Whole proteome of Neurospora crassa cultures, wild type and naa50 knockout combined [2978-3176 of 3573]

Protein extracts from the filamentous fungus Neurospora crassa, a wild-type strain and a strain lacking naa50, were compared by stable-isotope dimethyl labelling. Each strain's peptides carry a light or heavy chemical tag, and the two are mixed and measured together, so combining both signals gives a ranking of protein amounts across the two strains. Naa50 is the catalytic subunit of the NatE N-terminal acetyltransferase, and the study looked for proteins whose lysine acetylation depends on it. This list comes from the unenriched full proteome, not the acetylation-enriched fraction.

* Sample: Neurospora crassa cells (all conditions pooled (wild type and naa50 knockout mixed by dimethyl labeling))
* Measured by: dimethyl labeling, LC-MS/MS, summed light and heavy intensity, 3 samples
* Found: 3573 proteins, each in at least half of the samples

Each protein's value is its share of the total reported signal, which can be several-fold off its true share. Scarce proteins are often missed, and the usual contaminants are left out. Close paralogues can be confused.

symbol	accession	protein	amount (ppm)	found in
NCU04643	Q1K6H1	Peptide-N4-(N-acetyl-beta-glucosaminyl)asparagine amidase A	5.2	3/3
NCU04654	Q1K6G1	Queuine tRNA-ribosyltransferase accessory subunit 2	5.2	2/3
NCU05195	V5IN47	SNF7 family protein	5.1	3/3
NCU01299	Q1K7W6	Imidazoleglycerol-phosphate dehydratase	5.1	3/3
NCU00955	Q7SGG7	Monooxygenase	5.1	3/3
NCU04651	Q1K6G4	Tetratricopeptide repeat domain-containing protein	5.1	2/3
NCU03964	Q7RZA4	Atx10homo_assoc domain-containing protein	5.1	2/3
NCU06061	Q7S4Y9	Oxidoreductase	5.1	2/3
NCU05602	Q7S6W3	Uncharacterized protein	5.1	3/3
NCU09267	Q7SF43	Copper radical oxidase	5.1	2/3
NCU04430	Q7RZ44	Peptide hydrolase	5.1	3/3
com	Q7RYG7	Glycosylphophatidylinositol anchor phosphoethanolamine transferase 3	5.1	3/3
UNG1	Q7SG58	Uracil-DNA glycosylase	5.1	2/3
NCU03763	Q1K7B3	DNA polymerase delta subunit 2	5.1	2/3
NCU09483	V5IQD1	Uncharacterized protein	5.1	3/3
nrc-1	Q7RVY6	MAPKK kinase	5.1	3/3
NCU07159	Q1K5X6	Proteinase T	5.1	2/3
pex12	Q7S8U0	Peroxisome assembly protein 12	5.1	3/3
NCU03154	Q7SEX7	Pantothenate kinase	5	3/3
hse1	Q7S6J4	Class E vacuolar protein-sorting machinery protein hse1	5	3/3
gng-1	Q7RWT0	Guanine nucleotide-binding protein subunit gamma	5	3/3
NCU01008	Q1K8D9	U3 small nucleolar ribonucleoprotein IMP3	5	3/3
NCU03994	Q7RXI9	Uncharacterized protein	5	2/3
Asm-1	Q1K6U0	Cell pattern formation-associated protein asm-1	5	2/3
fwd-1	Q7RWG8	F-box/WD-40 domain-containing protein 1	5	3/3
NCU01803	Q1K545	Arginine-tRNA-protein transferase 1	5	3/3
ncw-6	V5IRF3	Non-anchored cell wall protein 6	5	3/3
NCU05422	Q7SC32	E3 ubiquitin-protein ligase PEP5	4.9	3/3
get-1	Q7S0A1	Protein get-1	4.9	3/3
NCU06592	Q7S9S3	HTH CENPB-type domain-containing protein	4.9	2/3
NCU07412	Q7S1G1	PHD finger and BAH domain-containing protein	4.9	3/3
spb-4	Q873H9	ATP-dependent rRNA helicase spb-4	4.9	3/3
cpr-1	Q7S3X7	Cysteine protease 1	4.8	3/3
aln-1	Q7S574	Allantoinase	4.8	3/3
B24G3.190	Q8WZY3	Uncharacterized protein B24G3.190	4.8	3/3
NCU00240	Q7RZX1	Amidase domain-containing protein	4.8	3/3
NCU00121	Q7RYK8	CLC channel protein	4.8	3/3
NCU03176	V5IPH7	Choline_kin_N domain-containing protein	4.8	3/3
NCU09297	Q7S1I4	Condensin complex subunit 1	4.8	3/3
mcl-1	Q1K6U1	Myosin chain-like-1 protein	4.8	3/3
NCU07197	Q1K5U8	Arsenate reductase	4.8	2/3
cac-2	Q7SGQ8	Chromatin assembly factor 1 protein	4.8	3/3
NCU07558	Q7S1Z5	Sporulation protein RMD1	4.8	3/3
ham-2	V5IMP4	Hyphal anastamosis protein 2, variant	4.8	2/3
slt-11	Q7RUX3	Pre-mRNA-splicing factor slt-11	4.8	3/3
NCU04541	Q7RWG7	SNF7 family protein	4.8	3/3
NCU11201	A7UVY8	Phosphoglycerate mutase	4.8	3/3
NCU02748	V5IRI9	rRNA-processing protein utp23	4.8	3/3
NCU01140	Q7RV12	NAD(P) transhydrogenase	4.8	3/3
NCU17058	V5ILU6	FF domain-containing protein	4.8	3/3
NCU07071	Q7S6F2	Cell differentiation protein rcd1	4.8	3/3
NCU02408	Q7S476	Fatty acid desaturase	4.8	2/3
NCU06847	Q1K8K6	Major facilitator superfamily transporter	4.8	3/3
NCU05188	Q7S8D7	FAD monooxygenase	4.7	2/3
NCU04243	Q1K7J4	U3 small nucleolar ribonucleoprotein IMP4	4.7	3/3
NCU06648	Q7S7I3	Polarized growth protein Boi2	4.7	3/3
NCU08137	Q7S3Z3	37S ribosomal protein YMR-31, mitochondrial	4.7	3/3
NCU06838	Q1K8X0	LisH domain-containing protein	4.7	2/3
NCU08736	Q7SCF9	Cytidylyltransferase	4.7	3/3
NCU00151	Q7RXQ7	Protein FAF1	4.7	3/3
NCU07405	Q7S0U9	Uncharacterized protein	4.7	3/3
pan-4	Q7S8P2	Pantoate-beta-alanine ligase	4.7	2/3
NCU02837	Q7RUW6	Pre-mRNA branch site protein p14	4.7	3/3
NCU06957	Q7SAJ2	HAUS6_N domain-containing protein	4.7	3/3
NCU09208	Q1K6D4	Transcription factor SPT8	4.7	2/3
NCU02099	Q7SDB1	DUF7732 domain-containing protein	4.7	3/3
NCU08739	Q7SCF6	Endothiapepsin	4.6	3/3
NCU09098	Q7SFQ2	Tetracycline transporter	4.6	3/3
NCU03048	V5IR72	CCCH zinc finger protein, variant	4.6	3/3
NCU07192	Q1K5V2	Uncharacterized protein	4.6	2/3
NCU09282	Q7S1M5	HET domain-containing protein	4.6	2/3
NCU08941	Q1K6S1	Calcium-binding mitochondrial carrier protein Aralar2	4.6	3/3
NCU02661	Q7SH68	DNA-directed RNA polymerase II polypeptide	4.6	2/3
MED17	Q7SI24	Mediator of RNA polymerase II transcription subunit 17	4.5	3/3
NCU06194	Q7SBH9	MBOAT family protein	4.5	3/3
NCU07907	Q7SA10	Protein HRI1	4.5	3/3
NCU03807	Q1K7G5	Uncharacterized protein	4.5	3/3
mrd-1	Q7SG09	Multiple RNA-binding domain-containing protein 1	4.5	3/3
cax	V5ILA0	Vacuolar calcium ion transporter	4.5	3/3
NCU08164	Q7S4I6	Retinol dehydrogenase 13	4.5	3/3
NCU02127	Q7SE48	Methylcrotonoyl-CoA carboxylase subunit beta	4.5	3/3
NCU06216	Q7SBA7	Nuclear condensin complex subunit 3	4.5	3/3
cwc-27	Q7SBX8	Peptidyl-prolyl isomerase cwc-27	4.5	3/3
NCU05340	Q1K8J1	Alkanesulfonate monooxygenase	4.5	3/3
pex33	Q7RY61	Peroxisomal membrane protein PEX14	4.5	3/3
asd-1	P78710	Putative rhamnogalacturonase	4.5	3/3
NCU01322	Q1K7U9	Transcription factor TFIIE complex alpha subunit	4.5	2/3
kpr-4	Q873B7	Probable kinetochore protein spc25	4.5	3/3
pod-4	Q7SG00	Kelch domain-containing protein-containing protein	4.5	3/3
NCU02587	Q7SHN1	RNA polymerase II transcription factor B subunit 3	4.5	3/3
mic-13	Q96U08	Mitochondrial glycine transporter	4.4	3/3
NCU03220	V5IPX0	PhoD-like phosphatase domain-containing protein	4.4	2/3
NCU07720	Q7S8R9	MATE efflux family protein	4.4	3/3
NCU05303	Q7S8Z7	Serine/threonine protein phosphatase	4.4	2/3
NCU03158	Q7SEX3	Alpha/beta hydrolase	4.4	3/3
NCU05293	Q7S905	Ribosomal RNA-processing protein 8	4.4	3/3
NCU01657	Q1K4Y9	Cytochrome-c oxidase assembly protein	4.4	2/3
NCU02658	Q7SH71	GPN-loop GTPase 3	4.4	3/3
NCU09388	Q7SCV6	PHD domain-containing protein	4.4	3/3
NCU00560	Q7SF89	WD domain-containing protein	4.3	3/3
NCU07967	Q7S918	Uncharacterized protein	4.3	2/3
NCU01453	V5IPF6	Rab18/RabC-family small GTPase, variant	4.3	2/3
NCU02097	Q7SDB3	Short chain dehydrogenase	4.3	3/3
NCU04571	Q1K665	Meiotic recombination protein DMC1	4.3	3/3
NCU04800	Q7S6N5	E3 ubiquitin-protein ligase	4.3	3/3
NCU06801	F5HBR2	Kynurenine formamidase	4.3	3/3
NCU06107	Q7S5I0	Bola-like protein	4.3	3/3
NCU09104	Q7SFP6	Myosin class II heavy chain	4.3	3/3
NCU05199	V5IPL5	J domain-containing protein	4.3	3/3
NCU03045	Q7SD26	Cellular morphogenesis protein	4.2	3/3
NCU04272	V5IMT4	ZZ type zinc finger domain-containing protein	4.2	2/3
NCU07935	Q7S9Y3	Caffeine-induced death protein Cid2	4.2	3/3
NCU06069	V5IKJ3	Uncharacterized protein	4.2	3/3
NCU00369	Q7RYT9	Dephospho-CoA kinase	4.2	3/3
ard-1	Q7SI09	L-arabinitol 4-dehydrogenase	4.2	2/3
apg-1	Q7RX99	Serine/threonine-protein kinase apg-1	4.2	3/3
urf-N	Q35142	Uncharacterized mitochondrial protein urf-N	4.2	3/3
NCU04309	Q1K724	Phosphoribulokinase/uridine kinase	4.2	2/3
NCU00715	Q7SET1	Betaine aldehyde dehydrogenase	4.2	3/3
NCU11372	V5IME7	NOT2_3_5 domain-containing protein	4.2	3/3
NCU16742	V5IN02	Uncharacterized protein	4.2	2/3
NCU03850	Q7RW83	Ureidoglycolate hydrolase	4.2	3/3
NCU03658	Q1K6P9	Secretion pathway protein Sls2/Rcy1	4.2	3/3
NCU09745	Q7SEI0	GPN-loop GTPase 2	4.1	3/3
NCU02478	Q7SG86	Alpha-1,3-glucan synthase Ags2	4.1	2/3
NCU01001	Q1K8E4	Uncharacterized protein	4.1	3/3
NCU02012	Q7SFM0	Zn(2)-C6 fungal-type domain-containing protein	4.1	3/3
mrs2	Q7SFQ9	Mitochondrial inner membrane magnesium transporter mrs2	4.1	3/3
NCU04150	Q7S7U0	Protein MAK16	4.1	2/3
NCU07166	Q1K5X0	DNA-directed RNA polymerase subunit	4.1	3/3
NCU02204	Q7S468	SWIB/MDM2 domain-containing protein	4.1	3/3
NCU02108	Q7SDM5	BolA domain-containing protein	4.1	2/3
NCU06503	U9W2Z9	C2H2 finger domain-containing protein, variant	4	3/3
NCU00178	Q7RXA9	RNA polymerase II elongator complex subunit	4	3/3
NCU00432	U9W3H7	ADF-H domain-containing protein	4	3/3
pold-1	Q1K845	DNA polymerase	4	3/3
NCU07013	Q7S8D3	RTR1-type domain-containing protein	4	3/3
NCU05891	Q7S517	Arid/bright domain-containing protein	4	2/3
NCU03623	Q1K7R0	Ubiquitin-conjugating enzyme E	4	2/3
NCU07261	Q7S954	Beta-1,4-mannosyltransferase	4	2/3
NCU00812	Q7SEC2	Exosome complex exonuclease RRP41	4	3/3
nmp-1	Q7RY30	Nuclear distribution protein nudF-2	4	3/3
nkin-2	V5IPE5	Kinesin, variant	4	3/3
NCU04254	Q7S7T0	C3H1-type domain-containing protein	4	3/3
NCU04943	Q7S3S4	Protein transport protein BOS1	4	3/3
stk-20	Q7SHL9	Serine/threonine protein kinase-20	4	2/3
nik-2	V5IR18	Two-component histidine kinase CHK-1	3.9	3/3
NCU04507	Q7RY56	GPN-loop GTPase	3.9	3/3
NCU03232	Q7SGT8	RNA binding protein Pym	3.9	3/3
NCU03873	Q7RXH7	Uncharacterized protein	3.9	3/3
NCU05646	Q7S614	Uncharacterized protein	3.9	3/3
NCU01967	Q7SE93	Elongator complex protein 6	3.9	2/3
NCU08709	Q1K8W1	Uncharacterized protein	3.9	3/3
NCU07393	Q7S1M1	rRNA maturation protein	3.9	3/3
NCU02360	Q7S4W6	Transmembrane protein UsgS	3.9	3/3
NCU02773	Q7SE21	Uncharacterized protein	3.9	3/3
B23G1.170	Q872T7	4-hydroxyphenylpyruvate dioxygenase	3.9	3/3
NCU02169	Q7SEP8	Protein cms1	3.9	3/3
NCU08495	Q1K8Q0	Uncharacterized protein	3.8	3/3
NCU02681	Q7SH48	Translocation protein	3.8	3/3
NCU07082	Q7S6E2	Aspartyl-tRNA synthetase	3.8	3/3
NCU01907	Q7SH99	Syntaxin 5	3.8	3/3
rrp-3	Q7RY59	ATP-dependent rRNA helicase rrp-3	3.8	2/3
pex10	Q7SDX8	RING-type E3 ubiquitin transferase	3.8	3/3
arp-8	Q7SBR8	Actin-related protein 8	3.8	3/3
NCU00497	U9W8Q4	WD40 domain-containing protein	3.8	2/3
NCU06751	Q1K8T5	DUF1000 domain-containing protein	3.8	2/3
msh-2	O13396	DNA mismatch repair protein msh-2	3.8	3/3
NCU02231	Q7S4G3	tRNA (Guanine-N(1)-)-methyltransferase	3.8	3/3
NCU00596	Q7SI55	Lipoyltransferase	3.8	3/3
NCU11263	V5IKZ8	RING-15 protein, variant	3.8	2/3
NCU01977	V5IQL0	Urea transporter	3.8	2/3
NCU01928	Q7SDP5	UBX domain-containing protein	3.8	3/3
NCU02006	Q7SFM6	Apopolysialoglycoprotein	3.8	3/3
NCU01645	Q1K4Z5	WW domain-containing protein	3.8	3/3
NCU03816	Q1K7F9	S-adenosyl-L-methionine-dependent methyltransferase	3.8	2/3
NCU09115	Q7S0G0	Cytochrome P450 52A11	3.8	3/3
dbp-7	Q7S873	ATP-dependent RNA helicase dbp-7	3.8	3/3
NCU08747	Q7SCE8	Monooxygenase	3.8	3/3
NCU02589	Q7SG31	DUF3835 domain-containing protein	3.7	3/3
NCU10059	Q7SCJ8	Streptomycin biosynthesis protein StrI	3.7	2/3
stk-34	Q7S622	Serine/threonine protein kinase-34	3.7	3/3
NCU04042	Q7RZH3	Flavoprotein domain-containing protein	3.7	3/3
NCU07271	Q7S945	Zn-dependent hydrolase/oxidoreductase	3.7	3/3
NCU09378	Q7SCW6	DNA-directed RNA polymerase II polypeptide	3.7	3/3
NCU02666	Q7SH63	NSDC	3.7	3/3
NCU00678	Q7SHX5	Glutamate decarboxylase	3.7	3/3
ham-4	Q7SDL6	FHA domain-containing protein	3.7	2/3
NCU02432	V5ILH8	DnaJ domain-containing protein	3.7	2/3
NCU05280	Q7S8K5	DASH complex subunit ASK1	3.7	3/3
NCU06369	Q7S9T7	Oxidoreductase	3.7	2/3
NCU02651	Q7SH77	Uncharacterized protein	3.7	3/3
NCU00244	U9W500	Glycosyl transferase	3.7	2/3
NCU09382	Q7SCW2	TPR domain-containing protein	3.7	3/3
NCU11000	V5IL95	HUN domain-containing protein	3.7	3/3
NCU03029	Q7SGY7	Nitrogen permease regulator 2	3.7	2/3
tim14	Q7RX75	Mitochondrial import inner membrane translocase subunit tim14	3.6	2/3
NCU03164	Q7SEW7	Two-component system response regulator	3.6	3/3
NCU03116	V5IQZ3	Ras GTPase activating protein	3.6	3/3